# NCU07574 (NTF2 and RRM domain-containing protein) in Neurospora crassa [Q7S118]

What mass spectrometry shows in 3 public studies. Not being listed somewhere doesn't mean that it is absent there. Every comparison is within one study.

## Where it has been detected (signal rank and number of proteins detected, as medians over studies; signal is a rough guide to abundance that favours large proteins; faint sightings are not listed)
  conidia  no. 350 of 3600 (1 study)
  cultured cells  no. 460 of 3200 (2 studies, 300 to 620)
  mycelium  no. 610 of 3600 (1 study)